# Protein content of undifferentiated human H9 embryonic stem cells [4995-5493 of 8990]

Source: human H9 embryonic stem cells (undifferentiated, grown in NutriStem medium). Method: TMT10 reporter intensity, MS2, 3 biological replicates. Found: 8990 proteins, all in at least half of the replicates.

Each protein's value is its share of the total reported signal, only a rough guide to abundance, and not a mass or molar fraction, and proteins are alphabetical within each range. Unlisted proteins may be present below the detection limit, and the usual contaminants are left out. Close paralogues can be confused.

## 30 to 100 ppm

ABCD1
ABHD17B
ABRAXAS1
ACOT8
ACTN3
ACTR8
ADAMTS1
AFAP1
AFG1L
ALAD
ANKRD13A
ANKRD18A/ANKRD18B
ANO6
APOO
APOOL
ARHGAP29
ARIH2
ARL8A
ASAP2
ASAP3
ASF1A
ATG12
ATG9A
ATP6AP2
ATRN
AUP1
AXL
BAG1
BAP1
BCL7A
BCL7C
BCL9
BCOR
BECN1
BGN
BICRA
BIN3
BNIP1
BPGM
BRPF3
BTBD2
C1orf174
C2CD4C
C7orf25
CAMK2G
CAMKK2
CASP2
CBLB
CCDC14
CCDC186
CCDC97
CCNYL1
CD59
CD99
CDK5
CDON
CDS2
CDYL
CENPI
CEP250
CEP76
CHMP6
CHRAC1
CKAP2L
CLCN7
CLEC16A
CLYBL
CNTNAP1
COQ9
CPE
CPNE2
CRACD
CRIPT
CSNK1G3
CTSZ
CUEDC2
CYB5A
DAP
DCBLD2
DCHS1
DDX11
DDX59
DHRS1
DHX35
DIPK2A
DNAJC17
DOCK9
DPAGT1
DPY19L1
DROSHA
E2F4
EFR3A
EIF2AK3
EMC4
EPB41L1
EPHB6
EPS8
ERCC4
ERG28
ETNK1
EXOC6
FAM117B
FAM222B
FAP
FBXL18
FBXO2
FEM1B
FERRY3
FLCN
FMNL3
FN3K
FUNDC2
G6PC3
GABPB1
GADD45GIP1
GALNT12
GATD1
GGA1
GLRX5
GMEB2
GNB1L
GNB4
GNG12
GORASP1
GPAA1
GPD1L
GPR108
GPR50
GRN
GSK3A
GTF2H4
GTF2IRD1
GTF3C6
HLCS
HPCAL1/HPCA
HPDL
HS1BP3
HSPA6/HSPA7
IBA57
ICE2
IFIT5
IFNGR1
IFT81
IGFBP3
IGFBP7
IMPACT
INSYN2B
INTS5
IQCB1
ISCA1
ISOC2
KAT5
KATNA1
KATNAL1
KDSR
KGD4
KHDC4
KIF13B
KIF18B
KMT2B
LAMTOR1
LAMTOR2
LCP1
LDLRAP1
LGALSL
LHPP
LLPH
LNPEP
LNPK
LRRC15
LZTS1
MAN1A2
MAP3K2
MAPKAP1
MCAT
MCRIP1
MCUR1
ME3
MEAF6
MED18
MED22
MED4
MED6
METTL1
METTL17
METTL25
MGAT1
MGST3
Mgu
MICAL2
MICOS10
MIS12
MLLT1
MPG
MPZL1
MRPL20
MRPS24
MSI2
MSMO1
MSRA
MSRB2
MTERF3
MTO1
MTRES1
MVK
MZT2B
NAA30
NABP2
NADK2
NAGA
NAGLU
NAT14
NDRG2
NDUFV3
NFATC4
NFKB2
NHP2
NMT2
NOL7
NOTCH2
NRM
NT5C
NT5C3A
NT5DC3
ORC1
ORMDL2
OSGEPL1
P3H2
PAM
PARP14
PCDH7
PCOLCE
PEF1
PEG10
PFDN4
PFKFB3
PHC2
PIGU
PIMREG
PJA1
PJA2
PLA2G15
PLBD1
PLEKHG1
PLEKHG4B
PLTP
PM20D2
PMF1
POGK
POLR3F
POP4
POT1
PRAF2
PRCC
PRELP
PRMT9
PSMF1
PTAR1
PTBP3
PTDSS2
PTPRJ
PTPRS
PTTG1IP
PXYLP1
PYCR3
RAB28
RAB31
RAB32
RAB39A
RAB3D
RABGAP1L
RBM33
RBMX2
RCOR3
RERE
RFT1
RGPD5
RIGI
RING1
RIOK3
RMI1
RMND1
RNF220
RPE
RSRC1
RYBP
S100A16
SALL3
SCAMP4
SDCBP
SEC22A
SERF2
SH3BP5L
SH3PXD2A
SHARPIN
SIN3B
SINHCAF
SIRT3
SLBP
SLC15A4
SLC26A6
SLC27A4
SLIT2
SMG9
SMN1
SMURF2
SNX33
SP3
SPR
SS18
SSU72
STK35
SULF1
SYNGR2
SYPL1
TASOR2
TAX1BP3
TBP/TBPL2
TCEAL5
TCF3
TCIRG1
TDRKH
TEFM
TIAM1
TMA7/TMA7B
TMEM263
TMT1A
TOR1A
TPGS1
TPP1
TRAPPC13
TSC22D1
TSPAN4
TSPAN6
TSR3
TTC17
TTF1
TTYH3
TWNK
TYW5
UBE2A
UBE3D
UEVLD
UQCRH/UQCRHL
WDR91
WWOX
XPO6
ZC3H6
ZC4H2
ZFP36L1
ZNF121
ZNF574
ZNF813
ZNF90
ZNFX1
ZRSR2
ZWINT

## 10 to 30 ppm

ACTN4
ALG13
ALPK2
AP1S1
ARHGEF10L
ARPP19
ART4
BLOC1S6
BOLA1
BRD9
C19orf47
CAMK1
CCDC180
CDH6
CDK4
CENPQ
CEP112
CHKA
CHPF2
CLCN3
CMIP
COG8
COMMD7
COP1
COX20
CRB2
CTTNBP2
CYLD
DCLK2
DCX
DDR1
DOCK4
E2F5
EDEM3
EFEMP1
FGD6
FGGY
FKBPL
FLYWCH2
FRMD6
FTSJ1
GALNS
GBP1
GET1
GOLT1B
GPN1
GPRASP2
GPS2
GSTM1
GTF2H2C
GZF1
ITPRID2
ITSN2
KDM6A
L3HYPDH
LAMTOR4
LARGE2
LDB1
MBD4
MCC
MGRN1
MIF4GD
MMADHC
MMP3
MOCS1
MTHFR
MTM1
NDUFB8
NECAP2
NEK4
NFAT5
NPHP3
NR6A1
NTMT1
OLFM2
PAFAH2
PARS2
PCBD1
PCDHGB6/PCDHGB3
PEX11B
PLEKHF1
PMEL
POLG2
POTEE/POTEF
PPP1R35
PPP2R5C
PTN
PTTG1/PTTG2
R3HCC1
RAD17
RAD23A
RANBP6
RASSF2
RBFA
RBM47
RDH14
REL
RNF14
RTN3
SARAF
SBF2
SCAMP2
SDC4
SDF2L1
SELENOO
SENP1
SETMAR
SFXN3
SGTB
SH3BGRL2
SIX6
SLC39A7
SMC1B
SNCB
SOX11
SOX3
SPPL2A
SVBP
SYNJ2BP
TAF2
TAF9B
TANC1
TBL1X
TDRD7
TGIF1
TLE1
TMEM70
TMEM87B
TRMT10A
TTC13
TTC33
TYW1/TYW1B
UQCC2
VAMP8
VPS37A
WDR76
WNT5A
ZBTB14
ZNF146
ZNF646
ZNF668
ZNRD2